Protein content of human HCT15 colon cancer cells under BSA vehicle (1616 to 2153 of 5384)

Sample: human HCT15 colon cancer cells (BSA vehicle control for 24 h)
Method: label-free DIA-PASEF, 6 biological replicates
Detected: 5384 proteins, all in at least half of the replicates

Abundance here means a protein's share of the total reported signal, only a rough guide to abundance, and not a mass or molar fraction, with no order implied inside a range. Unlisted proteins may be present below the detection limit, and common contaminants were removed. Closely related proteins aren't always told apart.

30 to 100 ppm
Angio-associated migratory cell protein (AAMP); ATP-binding cassette sub-family B member 10, mitochondrial (ABCB10); ATP-binding cassette sub-family F member 3 (ABCF3); Palmitoyl-protein thioesterase ABHD10, mitochondrial (ABHD10); Golgi resident protein GCP60 (ACBD3); Acyl-coenzyme A thioesterase 9, mitochondrial (ACOT9); Alpha-centractin (ACTR1A); Disintegrin and metalloproteinase domain-containing protein 10 (ADAM10); Alpha-adducin (ADD1); Proteasomal ubiquitin receptor ADRM1 (ADRM1); Adenylosuccinate lyase (ADSL); Adenylosuccinate synthetase isozyme 2 (ADSS2).
Afadin (AFDN); Arf-GAP domain and FG repeat-containing protein 1 (AGFG1); S-adenosylhomocysteine hydrolase-like protein 1 (AHCYL1); Ferroptosis suppressor protein 1 (AIFM2); Adenylate kinase isoenzyme 1 (AK1); Adenylate kinase 4, mitochondrial (AK4); Aldo-keto reductase family 1 member A1 (AKR1A1); Aflatoxin B1 aldehyde reductase member 2 (AKR7A2); Retinaldehyde dehydrogenase 3 (ALDH1A3); Delta-1-pyrroline-5-carboxylate dehydrogenase, mitochondrial (ALDH4A1); Succinate-semialdehyde dehydrogenase, mitochondrial (ALDH5A1); GDP-Man:Man(3)GlcNAc(2)-PP-Dol alpha-1,2-mannosyltransferase (ALG11).
AMP deaminase 2 (AMPD2); Anillin (ANLN); Annexin A6 (ANXA6); AP-3 complex subunit delta-1 (AP3D1); AP-3 complex subunit mu-1 (AP3M1); AP-3 complex subunit sigma-1 (AP3S1); ADP-ribosylation factor GTPase-activating protein 1 (ARFGAP1); Arfaptin-1 (ARFIP1); Rho GTPase-activating protein 10 (ARHGAP10); Rho GTPase-activating protein 17 (ARHGAP17); Rho guanine nucleotide exchange factor 2 (ARHGEF2); AT-rich interactive domain-containing protein 1A (ARID1A).
ADP-ribosylation factor-like protein 2 (ARL2); ADP-ribosylation factor-like protein 3 (ARL3); ADP-ribosylation factor-like protein 8B (ARL8B); Damage-control phosphatase ARMT1 (ARMT1); Cysteine protease ATG4B (ATG4B); Ubiquitin-like modifier-activating enzyme ATG7 (ATG7); ATP synthase peripheral stalk subunit d, mitochondrial (ATP5PD); Renin receptor (ATP6AP2); V-type proton ATPase subunit d 1 (ATP6V0D1); V-type proton ATPase subunit B, brain isoform (ATP6V1B2); V-type proton ATPase subunit H (ATP6V1H); Ataxin-10 (ATXN10).
Late secretory pathway protein AVL9 homolog (AVL9); BAR/IMD domain-containing adapter protein 2 (BAIAP2); Tyrosine-protein kinase BAZ1B (BAZ1B); Branched-chain-amino-acid aminotransferase, mitochondrial (BCAT2); Bromodomain-containing protein 4 (BRD4); BRI3-binding protein (BRI3BP); Calcium-binding protein 39-like (CAB39L); Cysteine--tRNA ligase, cytoplasmic (CARS1); Probable cysteine--tRNA ligase, mitochondrial (CARS2); Calpastatin (CAST); Core-binding factor subunit beta (CBFB); Coiled-coil domain-containing protein 6 (CCDC6).
Cell division cycle protein 20 homolog (CDC20); CUB domain-containing protein 1 (CDCP1); Cyclin-dependent kinase 12 (CDK12); Mitochondrial tRNA methylthiotransferase CDK5RAP1 (CDK5RAP1); CDK5 regulatory subunit-associated protein 3 (CDK5RAP3); Cyclin-dependent kinase 7 (CDK7); Threonylcarbamoyladenosine tRNA methylthiotransferase (CDKAL1); CCAAT/enhancer-binding protein zeta (CEBPZ); Cell surface hyaluronidase CEMIP2 (CEMIP2); Ceramide synthase 6 (CERS6); Cilia- and flagella-associated protein 20 (CFAP20); Chromosome alignment-maintaining phosphoprotein 1 (CHAMP1).
Charged multivesicular body protein 2a (CHMP2A); Charged multivesicular body protein 3 (CHMP3); Charged multivesicular body protein 4b (CHMP4B); Chromatin accessibility complex protein 1 (CHRAC1); Cytosolic iron-sulfur assembly component 2B (CIAO2B); Cytoskeleton-associated protein 5 (CKAP5); Putative lipid scramblase CLPTM1 (CLPTM1); CCR4-NOT transcription complex subunit 9 (CNOT9); 2',3'-cyclic-nucleotide 3'-phosphodiesterase (CNP); Coatomer subunit gamma-2 (COPG2); COP9 signalosome complex subunit 5 (COPS5); COP9 signalosome complex subunit 7a (COPS7A).
Coronin-7 (CORO7); Cytochrome c oxidase subunit 5A, mitochondrial (COX5A); Cytochrome c oxidase subunit 7A2-like, mitochondrial (COX7A2L); Carnitine O-acetyltransferase (CRAT); Protein disulfide isomerase CRELD2 (CRELD2); Beta/gamma crystallin domain-containing protein 2 (CRYBG2); Casein kinase I isoform delta (CSNK1D); Cleavage stimulation factor subunit 3 (CSTF3); Cathepsin B (CTSB); Cullin-2 (CUL2); Cullin-4A (CUL4A); Cullin-5 (CUL5).
CWF19-like protein 1 (CWF19L1); Coxsackievirus and adenovirus receptor (CXADR); Lanosterol 14-alpha demethylase (CYP51A1); Small ribosomal subunit protein mS29 (DAP3); Aspartate--tRNA ligase, mitochondrial (DARS2); Drebrin-like protein (DBNL); DDB1- and CUL4-associated factor 1 (DCAF1); DCN1-like protein 1 (DCUN1D1); ATP-dependent RNA helicase DDX24 (DDX24); Probable ATP-dependent RNA helicase DDX27 (DDX27); DENN domain-containing protein 4C (DENND4C); DNA fragmentation factor subunit alpha (DFFA).
Disks large homolog 1 (DLG1); DnaJ homolog subfamily C member 13 (DNAJC13); DnaJ homolog subfamily C member 7 (DNAJC7); Aspartyl aminopeptidase (DNPEP); Dr1-associated corepressor (DRAP1); D-aminoacyl-tRNA deacylase 1 (DTD1); Deoxyuridine 5'-triphosphate nucleotidohydrolase, mitochondrial (DUT); Cytoplasmic dynein 1 intermediate chain 2 (DYNC1I2); Dynein light chain roadblock-type 1 (DYNLRB1); Probable rRNA-processing protein EBP2 (EBNA1BP2); Delta(3,5)-Delta(2,4)-dienoyl-CoA isomerase, mitochondrial (ECH1); Enoyl-CoA delta isomerase 2 (ECI2).
Polycomb protein EED (EED); EH domain-containing protein 4 (EHD4); Etoposide-induced protein 2.4 homolog (EI24); Translation initiation factor eIF2B subunit gamma (EIF2B3); ER membrane protein complex subunit 2 (EMC2); ER membrane protein complex subunit 3 (EMC3); ER membrane protein complex subunit 4 (EMC4); ER membrane protein complex subunit 8 (EMC8); Emerin (EMD); Endonuclease G, mitochondrial (ENDOG); Enolase-phosphatase E1 (ENOPH1); Mammalian ependymin-related protein 1 (EPDR1).
DNA excision repair protein ERCC-6-like (ERCC6L); Ergosterol biosynthetic protein 28 homolog (ERG28); 3'-5' exoribonuclease 1 (ERI1); Erlin-1 (ERLIN1); Persulfide dioxygenase ETHE1, mitochondrial (ETHE1); Exosome complex component RRP46 (EXOSC5); Exosome complex component MTR3 (EXOSC6); Exosome complex component RRP42 (EXOSC7); Junctional adhesion molecule A (F11R); FAS-associated factor 1 (FAF1); FAS-associated factor 2 (FAF2); Constitutive coactivator of PPAR-gamma-like protein 1 (FAM120A).
Protein FAM177A1 (FAM177A1); Protein FAM3C (FAM3C); Protein FAM83D (FAM83D); Protein FAM91A1 (FAM91A1); Protein FAM98A (FAM98A); F-box only protein 22 (FBXO22); Ferrochelatase, mitochondrial (FECH); Pre-mRNA 3'-end-processing factor FIP1 (FIP1L1); Peptidyl-prolyl cis-trans isomerase FKBP11 (FKBP11); Peptidyl-prolyl cis-trans isomerase FKBP8 (FKBP8); Protein farnesyltransferase/geranylgeranyltransferase type-1 subunit alpha (FNTA); Protein FRG1 (FRG1).
Protein furry homolog-like (FRYL); pre-rRNA 2'-O-ribose RNA methyltransferase FTSJ3 (FTSJ3); N-acetylgalactosaminyltransferase 7 (GALNT7); Glutamine amidotransferase-like class 1 domain-containing protein 3, mitochondrial (GATD3); Golgi-specific brefeldin A-resistance guanine nucleotide exchange factor 1 (GBF1); Glutaryl-CoA dehydrogenase, mitochondrial (GCDH); Rab GDP dissociation inhibitor alpha (GDI1); Golgi to ER traffic protein 4 homolog (GET4); Gamma-glutamyl hydrolase (GGH); GRB10-interacting GYF protein 2 (GIGYF2); Alpha-galactosidase A (GLA); Mannose-1-phosphate guanylyltransferase catalytic subunit beta (GMPPB).
Bifunctional UDP-N-acetylglucosamine 2-epimerase/N-acetylmannosamine kinase (GNE); Guanine nucleotide-binding protein G(I)/G(S)/G(O) subunit gamma-12 (GNG12); Guanine nucleotide-binding protein-like 1 (GNL1); Nucleolar GTP-binding protein 2 (GNL2); Golgi membrane protein 1 (GOLM1); Golgi phosphoprotein 3 (GOLPH3); G patch domain-containing protein 4 (GPATCH4); Glycerol-3-phosphate dehydrogenase, mitochondrial (GPD2); Glutathione peroxidase 1 (GPX1); Phospholipid hydroperoxide glutathione peroxidase GPX4 (GPX4); Beta-adrenergic receptor kinase 1 (GRK2); Gelsolin (GSN).
Glutathione S-transferase kappa 1 (GSTK1); Transcription initiation factor IIB (GTF2B); General transcription factor IIE subunit 1 (GTF2E1); General transcription factor 3C polypeptide 3 (GTF3C3); GTP-binding protein 1 (GTPBP1); Glycogen [starch] synthase, muscle (GYS1); 2-hydroxyacyl-CoA lyase 1 (HACL1); Host cell factor 1 (HCFC1); Beta-hexosaminidase subunit beta (HEXB); Protein HEXIM1 (HEXIM1); Hepatocyte growth factor-regulated tyrosine kinase substrate (HGS); 3-hydroxyisobutyryl-CoA hydrolase, mitochondrial (HIBCH).
Huntingtin-interacting protein 1-related protein (HIP1R); HLA class I histocompatibility antigen, C alpha chain (HLA-C); Protein Hook homolog 1 (HOOK1); Hydroxysteroid dehydrogenase-like protein 2 (HSDL2); 17S U2 SnRNP complex component HTATSF1 (HTATSF1); Isopentenyl-diphosphate Delta-isomerase 1 (IDI1); Cation-independent mannose-6-phosphate receptor (IGF2R); Insulin-like growth factor-binding protein 3 (IGFBP3); Interleukin-18 (IL18); Inverted formin-2 (INF2); Inositol hexakisphosphate kinase 1 (IP6K1); Importin-9 (IPO9).
Isochorismatase domain-containing protein 1 (ISOC1); Inosine triphosphate pyrophosphatase (ITPA); Isovaleryl-CoA dehydrogenase, mitochondrial (IVD); Protein jagunal homolog 1 (JAGN1); Jupiter microtubule associated homolog 1 (JPT1); Kinesin-like protein KIF15 (KIF15); Kinesin-like protein KIF1B (KIF1B); Kinesin-like protein KIF2A (KIF2A); KIF-binding protein (KIFBP); Kinesin light chain 1 (KLC1); Kelch domain-containing protein 4 (KLHDC4); Importin subunit alpha-5 (KPNA1).
Endoribonuclease LACTB2 (LACTB2); La-related protein 4B (LARP4B); Ribosomal biogenesis protein LAS1L (LAS1L); DNA ligase 3 (LIG3); Protein LLP homolog (LLPH); Lysophosphatidylcholine acyltransferase 1 (LPCAT1); Leucine-rich repeat flightless-interacting protein 2 (LRRFIP2); Protein LSM12 (LSM12); Protein LSM14 homolog A (LSM14A); U6 snRNA-associated Sm-like protein LSm3 (LSM3); Lanosterol synthase (LSS); m-AAA protease-interacting protein 1, mitochondrial (MAIP1).
Microtubule-associated protein 1S (MAP1S); Dual specificity mitogen-activated protein kinase kinase 1 (MAP2K1); Mitogen-activated protein kinase 3 (MAPK3); MAP kinase-activated protein kinase 3 (MAPKAPK3); MARCKS-related protein (MARCKSL1); Membrane-bound acylglycerophosphatidylinositol O-acyltransferase MBOAT7 (MBOAT7); Midasin (MDN1); Mediator of RNA polymerase II transcription subunit 30 (MED30); Protein MEMO1 (MEMO1); LRP chaperone MESD (MESD); N(6)-adenosine-methyltransferase catalytic subunit METTL3 (METTL3); Lactadherin (MFGE8).
Glutathione S-transferase 3, mitochondrial (MGST3); Multiple inositol polyphosphate phosphatase 1 (MINPP1); Mitochondrial intermediate peptidase (MIPEP); Mitotic interactor and substrate of PLK1 (MISP); Mortality factor 4-like protein 1 (MORF4L1); Helicase MOV-10 (MOV10); DNA-3-methyladenine glycosylase (MPG); MAGUK p55 subfamily member 7 (MPP7); 3-mercaptopyruvate sulfurtransferase (MPST); Double-strand break repair protein MRE11 (MRE11); Large ribosomal subunit protein uL15m (MRPL15); Large ribosomal subunit protein bL17m (MRPL17).
Large ribosomal subunit protein mL43 (MRPL43); Large ribosomal subunit protein uL29m (MRPL47); Large ribosomal subunit protein mL48 (MRPL48); Small ribosomal subunit protein uS2m (MRPS2); Small ribosomal subunit protein mS22 (MRPS22); Small ribosomal subunit protein mS23 (MRPS23); Small ribosomal subunit protein uS3m (MRPS24); Small ribosomal subunit protein mS27 (MRPS27); DNA mismatch repair protein Msh3 (MSH3); RNA-binding protein Musashi homolog 2 (MSI2); ATP synthase F(0) complex subunit 8 (MT-ATP8); 5-formyltetrahydrofolate cyclo-ligase (MTHFS).
Myeloid-derived growth factor (MYDGF); Unconventional myosin-Ic (MYO1C); N-alpha-acetyltransferase 30 (NAA30); N-acetyl-D-glucosamine kinase (NAGK); RNA cytidine acetyltransferase (NAT10); Condensin complex subunit 3 (NCAPG); Nuclear cap-binding protein subunit 2 (NCBP2); BOS complex subunit NCLN (NCLN); NADH dehydrogenase [ubiquinone] 1 alpha subcomplex subunit 12 (NDUFA12); NADH dehydrogenase [ubiquinone] 1 alpha subcomplex subunit 3 (NDUFA3); NADH dehydrogenase [ubiquinone] 1 alpha subcomplex subunit 9, mitochondrial (NDUFA9); NADH dehydrogenase [ubiquinone] 1 beta subcomplex subunit 10 (NDUFB10).
NADH dehydrogenase [ubiquinone] 1 beta subcomplex subunit 4 (NDUFB4); NADH dehydrogenase [ubiquinone] 1 beta subcomplex subunit 8, mitochondrial (NDUFB8); NADH-ubiquinone oxidoreductase 75 kDa subunit, mitochondrial (NDUFS1); E3 ubiquitin-protein ligase NEDD4 (NEDD4); Nuclear factor 1 C-type (NFIC); NIF3-like protein 1 (NIF3L1); Protein NipSnap homolog 2 (NIPSNAP2); NACHT, LRR and PYD domains-containing protein 2 (NLRP2); 60S ribosomal export protein NMD3 (NMD3); BOS complex subunit NOMO1 (NOMO1); Nucleolar protein 16 (NOP16); Nuclear receptor subfamily 2 group F member 6 (NR2F6).
Nardilysin (NRDC); Ribosome biogenesis protein NSA2 homolog (NSA2); Sterol-4-alpha-carboxylate 3-dehydrogenase, decarboxylating (NSDHL); Non-structural maintenance of chromosomes element 4 homolog A (NSMCE4A); 28S rRNA (cytosine-C(5))-methyltransferase (NSUN5); Cytosolic Fe-S cluster assembly factor NUBP1 (NUBP1); Nucleobindin-2 (NUCB2); NudC domain-containing protein 1 (NUDCD1); Acyl-coenzyme A diphosphatase NUDT19 (NUDT19); Diphosphoinositol polyphosphate phosphohydrolase 2 (NUDT4); FMR1-interacting protein NUFIP2 (NUFIP2); Nuclear pore complex protein Nup153 (NUP153).
Nuclear pore complex protein Nup155 (NUP155); Nuclear pore complex protein Nup205 (NUP205); Nuclear pore complex protein Nup88 (NUP88); Occludin (OCLN); Prolyl 3-hydroxylase OGFOD1 (OGFOD1); Dynamin-like GTPase OPA1, mitochondrial (OPA1); tRNA N6-adenosine threonylcarbamoyltransferase (OSGEP); Deubiquitinase OTUD6B (OTUD6B); Mitochondrial inner membrane protein OXA1L (OXA1L); Succinyl-CoA:3-ketoacid coenzyme A transferase 1, mitochondrial (OXCT1); Prolyl 4-hydroxylase subunit alpha-1 (P4HA1); Paladin (PALD1).
Protein PALS2 (PALS2); Alpha-parvin (PARVA); Protein PAT1 homolog 1 (PATL1); Protein PBDC1 (PBDC1); Protein-L-isoaspartate(D-aspartate) O-methyltransferase (PCMT1); Prenylcysteine oxidase 1 (PCYOX1); Choline-phosphate cytidylyltransferase A (PCYT1A); Ethanolamine-phosphate cytidylyltransferase (PCYT2); Peptide deformylase, mitochondrial (PDF); [Pyruvate dehydrogenase (acetyl-transferring)] kinase isozyme 3, mitochondrial (PDK3); PDZ and LIM domain protein 5 (PDLIM5); Proline-, glutamic acid- and leucine-rich protein 1 (PELP1).
Prefoldin subunit 2 (PFDN2); Prefoldin subunit 5 (PFDN5); Prefoldin subunit 6 (PFDN6); Glycerol-3-phosphate phosphatase (PGP); Phosphorylated adapter RNA export protein (PHAX); PHD finger protein 6 (PHF6); Pleckstrin homology-like domain family A member 2 (PHLDA2); Phosphatidylinositol 3-kinase regulatory subunit beta (PIK3R2); Phosphoinositide 3-kinase regulatory subunit 4 (PIK3R4); Serine/threonine-protein kinase N2 (PKN2); 1-phosphatidylinositol 4,5-bisphosphate phosphodiesterase beta-3 (PLCB3); 1-phosphatidylinositol 4,5-bisphosphate phosphodiesterase gamma-1 (PLCG1).
5'-3' exonuclease PLD3 (PLD3); Plexin-B2 (PLXNB2); Pinin (PNN); Polymerase delta-interacting protein 2 (POLDIP2); Polymerase delta-interacting protein 3 (POLDIP3); DNA-directed RNA polymerase I subunit RPA2 (POLR1B); DNA-directed RNA polymerase I subunit RPA49 (POLR1E); DNA-directed RNA polymerase I subunit RPA34 (POLR1G); DNA-directed RNA polymerase II subunit RPB1 (POLR2A); DNA-directed RNA polymerase II subunit RPB2 (POLR2B); Ribonucleases P/MRP protein subunit POP1 (POP1); Phosphopantothenate--cysteine ligase (PPCS).
Liprin-alpha-1 (PPFIA1); Peptidyl-prolyl cis-trans isomerase H (PPIH); Peptidyl-prolyl cis-trans isomerase-like 1 (PPIL1); Protein phosphatase 1 regulatory subunit 12A (PPP1R12A); Serine/threonine-protein phosphatase 2A 65 kDa regulatory subunit A beta isoform (PPP2R1B); Serine/threonine-protein phosphatase 2A 56 kDa regulatory subunit delta isoform (PPP2R5D); Serine/threonine-protein phosphatase 2A 56 kDa regulatory subunit epsilon isoform (PPP2R5E); Serine/threonine-protein phosphatase 4 catalytic subunit (PPP4C); Serine/threonine-protein phosphatase 4 regulatory subunit 3A (PPP4R3A); Serine/threonine-protein phosphatase 6 catalytic subunit (PPP6C); Endothelial protein C receptor (PROCR); U4/U6 small nuclear ribonucleoprotein Prp31 (PRPF31).
Protein PRRC2A (PRRC2A); Protein PRRC2C (PRRC2C); Proteasome activator complex subunit 4 (PSME4); Small ribosomal subunit protein mS39 (PTCD3); Parathymosin (PTMS); Pumilio homolog 1 (PUM1); Pseudouridylate synthase 7 homolog (PUS7); Periodic tryptophan protein 2 homolog (PWP2); Pyrroline-5-carboxylate reductase 2 (PYCR2); Glycogen phosphorylase, liver form (PYGL); Partner of Y14 and mago (PYM1); Queuine tRNA-ribosyltransferase catalytic subunit 1 (QTRT1).
Ras-related protein Rab-13 (RAB13); Ras-related protein Rab-20 (RAB20); Rab3 GTPase-activating protein catalytic subunit (RAB3GAP1); Ras-related protein Rab-5A (RAB5A); Rab GTPase-binding effector protein 1 (RABEP1); Rab-like protein 6 (RABL6); UV excision repair protein RAD23 homolog A (RAD23A); mRNA export factor RAE1 (RAE1); Ras-related protein Ral-A (RALA); Probable arginine--tRNA ligase, mitochondrial (RARS2); Histone-binding protein RBBP4 (RBBP4); RNA-binding protein 10 (RBM10).
RNA-binding protein 15 (RBM15); RNA-binding protein 3 (RBM3); RNA-binding protein 47 (RBM47); Oligoribonuclease, mitochondrial (REXO2); Replication factor C subunit 2 (RFC2); Replication factor C subunit 3 (RFC3); Mitochondrial Rho GTPase 2 (RHOT2); Regulator of microtubule dynamics protein 3 (RMDN3); Rho-associated protein kinase 1 (ROCK1); Replication protein A 32 kDa subunit (RPA2); Replication protein A 14 kDa subunit (RPA3); Ribosomal protein eL42-like (RPL36AL).
Ribosomal protein uL30-like (RPL7L1); Ribonuclease P protein subunit p30 (RPP30); Regulation of nuclear pre-mRNA domain-containing protein 1B (RPRD1B); Small ribosomal subunit protein eS21 (RPS21); Ribosomal protein eS27-like (RPS27L); Pseudouridylate synthase RPUSD2 (RPUSD2); Ras-related GTP-binding protein C (RRAGC); Ribosomal RNA processing protein 1 homolog A (RRP1); RRP15-like protein (RRP15); Ribosomal RNA processing protein 1 homolog B (RRP1B); U3 small nucleolar RNA-interacting protein 2 (RRP9); Ras suppressor protein 1 (RSU1).
RNA 3'-terminal phosphate cyclase (RTCA); RNA polymerase-associated protein RTF1 homolog (RTF1); RUN and FYVE domain-containing protein 1 (RUFY1); Scaffold attachment factor B1 (SAFB); Sterile alpha motif domain-containing protein 1 (SAMD1); Sorting and assembly machinery component 50 homolog (SAMM50); Protein strawberry notch homolog 1 (SBNO1); Saccharopine dehydrogenase-like oxidoreductase (SCCPDH); Stearoyl-CoA desaturase (SCD); Secernin-1 (SCRN1); Protein transport protein Sec23A (SEC23A); Translocation protein SEC62 (SEC62).
Nucleoporin SEH1 (SEH1L); Serpin B6 (SERPINB6); Serpin B9 (SERPINB9); Histone-lysine N-methyltransferase SETD7 (SETD7); Splicing factor 3A subunit 2 (SF3A2); Endophilin-B1 (SH3GLB1); Serine hydroxymethyltransferase, cytosolic (SHMT1); Superkiller complex protein 8 (SKIC8); Histone RNA hairpin-binding protein (SLBP); Equilibrative nucleoside transporter 1 (SLC29A1); GDP-fucose transporter 1 (SLC35C1); Small acidic protein (SMAP).
Small integral membrane protein 20 (SMIM20); Survival of motor neuron-related-splicing factor 30 (SMNDC1); Sphingomyelin phosphodiesterase 4 (SMPD4); U1 small nuclear ribonucleoprotein A (SNRPA); Small nuclear ribonucleoprotein F (SNRPF); Beta-2-syntrophin (SNTB2); Sorting nexin-1 (SNX1); Sorting nexin-3 (SNX3); Sorting nexin-9 (SNX9); Sterol O-acyltransferase 1 (SOAT1); Sortilin (SORT1); C-Jun-amino-terminal kinase-interacting protein 4 (SPAG9).
Signal peptidase complex subunit 1 (SPCS1); Serine palmitoyltransferase 1 (SPTLC1); Sequestosome-1 (SQSTM1); Splicing regulatory glutamine/lysine-rich protein 1 (SREK1); Serine/arginine-rich splicing factor 10 (SRSF10); Serine/arginine-rich splicing factor 9 (SRSF9); Cohesin subunit SA-2 (STAG2); AMSH-like protease (STAMBPL1); Signal transducer and activator of transcription 3 (STAT3); Double-stranded RNA-binding protein Staufen homolog 2 (STAU2); STING ER exit protein (STEEP1); Syntaxin-binding protein 3 (STXBP3).
Succinate--CoA ligase [GDP-forming] subunit beta, mitochondrial (SUCLG2); Inactive C-alpha-formylglycine-generating enzyme 2 (SUMF2); Small ubiquitin-related modifier 1 (SUMO1); Small ubiquitin-related modifier 2 (SUMO2); Transcription elongation factor SPT5 (SUPT5H); Surfeit locus protein 2 (SURF2); Synapse-associated protein 1 (SYAP1); Pre-mRNA-splicing factor SYF2 (SYF2); Symplekin (SYMPK); Synaptojanin-2-binding protein (SYNJ2BP); Translational activator of cytochrome c oxidase 1 (TACO1); TBC1 domain family member 15 (TBC1D15).
Tubulin-specific chaperone C (TBCC); Transducin beta-like protein 2 (TBL2); Transducin beta-like protein 3 (TBL3); FAST kinase domain-containing protein 4 (TBRG4); Transcription elongation factor A protein 1 (TCEA1); THO complex subunit 2 (THOC2); THO complex subunit 6 (THOC6); THUMP domain-containing protein 1 (THUMPD1); Thymocyte nuclear protein 1 (THYN1); Transducin-like enhancer protein 3 (TLE3); Transmembrane 9 superfamily member 2 (TM9SF2); Transmembrane emp24 domain-containing protein 4 (TMED4).
Transmembrane emp24 domain-containing protein 5 (TMED5); Transmembrane protein 214 (TMEM214); Transmembrane protein 70, mitochondrial (TMEM70); Tropomodulin-3 (TMOD3); Transportin-3 (TNPO3); TOM1-like protein 1 (TOM1L1); Torsin-1A-interacting protein 1 (TOR1AIP1); Torsin-1A-interacting protein 2 (TOR1AIP2); EKC/KEOPS complex subunit TP53RK (TP53RK); Nucleoprotein TPR (TPR); EKC/KEOPS complex subunit TPRKB (TPRKB); Trafficking protein particle complex subunit 4 (TRAPPC4).
tRNA (guanine(37)-N(1))-methyltransferase (TRMT5); CCA tRNA nucleotidyltransferase 1, mitochondrial (TRNT1); Translin-associated protein X (TSNAX); Thiosulfate sulfurtransferase (TST); Tetratricopeptide repeat protein 1 (TTC1); Tetratricopeptide repeat protein 19, mitochondrial (TTC19); Tubulin gamma-1 chain (TUBG1); Thioredoxin domain-containing protein 9 (TXNDC9); UDP-N-acetylhexosamine pyrophosphorylase (UAP1); Ubiquitin-like modifier-activating enzyme 5 (UBA5); Ubiquitin-conjugating enzyme E2 H (UBE2H); Ubiquitin-conjugating enzyme E2 Z (UBE2Z).
Ubiquitin conjugation factor E4 A (UBE4A); Ubiquitin domain-containing protein UBFD1 (UBFD1); E3 ubiquitin-protein ligase UBR2 (UBR2); Nucleolar transcription factor 1 (UBTF); Uridine-cytidine kinase 2 (UCK2); Ubiquitin recognition factor in ER-associated degradation protein 1 (UFD1); Protein unc-45 homolog A (UNC45A); Cytochrome b-c1 complex subunit 8 (UQCRQ); Ubiquitin carboxyl-terminal hydrolase 15 (USP15); Ubiquitin carboxyl-terminal hydrolase 39 (USP39); Ubiquitin carboxyl-terminal hydrolase 9X (USP9X); Utrophin (UTRN).
Vesicle-associated membrane protein 7 (VAMP7); Vesicle-associated membrane protein 8 (VAMP8); Vitamin K epoxide reductase complex subunit 1-like protein 1 (VKORC1L1); Vacuolar protein sorting-associated protein 16 homolog (VPS16); Vacuolar protein-sorting-associated protein 36 (VPS36); Actin-binding protein WASF2 (WASF2); WASH complex subunit 2A (WASHC2A); WW domain-binding protein 4 (WBP4); WD repeat-containing protein 36 (WDR36); WD repeat-containing protein 43 (WDR43); WD repeat-containing protein 48 (WDR48); WD repeat-containing protein 82 (WDR82).
Bifunctional 3'-5' exonuclease/ATP-dependent helicase WRN (WRN); E3 ubiquitin-protein ligase XIAP (XIAP); Xaa-Pro aminopeptidase 1 (XPNPEP1); Exportin-4 (XPO4); Synaptobrevin homolog YKT6 (YKT6); 3'-5' RNA helicase YTHDC2 (YTHDC2); Zinc finger CCCH domain-containing protein 7B (ZC3H7B); Zinc finger protein-like 1 (ZFPL1); Zinc finger MYM-type protein 4 (ZMYM4); Zyxin (ZYX).